## HUA1 – Proline-rich protein HUA1, Saccharomyces cerevisiae

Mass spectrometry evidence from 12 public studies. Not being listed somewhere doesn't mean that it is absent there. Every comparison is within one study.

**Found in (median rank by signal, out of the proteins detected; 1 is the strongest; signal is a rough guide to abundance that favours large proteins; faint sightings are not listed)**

- cultured cells | no. 2000 of 4200 (9 studies, middle half 1500 to 2400)

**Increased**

- tunicamycin (4 h) vs untreated, in wild-type Saccharomyces cerevisiae cells grown in SCD medium: 3.3× (n=4)
- tunicamycin (4 h) vs untreated, in rpn4 deletion cells, in wild-type Saccharomyces cerevisiae cells grown in SCD medium: 2.9× (n=4)
- prior heat shock vs no heat shock, 1 h glucose starvation, in haploid Saccharomyces cerevisiae cells grown in SCD medium: 1.6× (n=4)

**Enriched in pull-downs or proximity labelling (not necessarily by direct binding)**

- TurboID-V5-Rts3 vs TurboID-V5-Envy, in streptavidin pull-downs from biotin-labelled Saccharomyces cerevisiae cells treated with rapamycin (200 ng/ml, 30 min): 3.7× (n=3)
- TurboID-V5-Rts3 vs NLS-TurboID-V5-Envy, in streptavidin pull-downs from biotin-labelled Saccharomyces cerevisiae cells treated with rapamycin (200 ng/ml, 30 min): 2.9× (n=3)